**Oryza sativa LOC_Os11g41130, Os11g0629200 protein**

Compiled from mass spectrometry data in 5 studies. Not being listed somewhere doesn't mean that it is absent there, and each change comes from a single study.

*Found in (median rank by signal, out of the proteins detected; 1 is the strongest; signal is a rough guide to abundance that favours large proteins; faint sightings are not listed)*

leaf (Oryza sativa with Magnaporthe oryzae)	rank 680 of 2300 (1 study)
shoot (Oryza sativa with Rhizoctonia solani)	rank 1300 of 4300 (1 study)
shoot	rank 1400 of 4300 (1 study)
leaf	rank 1500 of 4500 (2 studies, 1000 to 1900)
seedling	rank 1800 of 4200 (1 study)

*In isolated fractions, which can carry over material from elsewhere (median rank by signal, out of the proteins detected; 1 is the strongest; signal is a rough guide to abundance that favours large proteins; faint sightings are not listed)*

leaf sheath, plasma membrane	rank 580 of 1900 (1 study)